== TGGT1_293430 (Transmembrane protein) in Toxoplasma gondii ==

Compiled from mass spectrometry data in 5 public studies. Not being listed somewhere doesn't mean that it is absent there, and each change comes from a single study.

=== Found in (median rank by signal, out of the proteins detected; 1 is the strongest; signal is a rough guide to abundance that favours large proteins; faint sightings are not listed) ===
• tachyzoites; no. 740 of 4400 (3 studies, 710 to 990)
• cultured cells; no. 780 of 2600 (1 study)

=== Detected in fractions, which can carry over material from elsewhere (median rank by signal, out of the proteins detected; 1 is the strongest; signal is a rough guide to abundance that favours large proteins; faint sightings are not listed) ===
• tachyzoites, ectosomes; no. 38 of 230 (1 study)
• tachyzoites, exosomes; no. 77 of 320 (1 study)

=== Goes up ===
• iron depletion (deferoxamine) vs control — Toxoplasma gondii GT1 tachyzoites purified from infected human foreskin fibroblast cultures — 1.8× (n=3)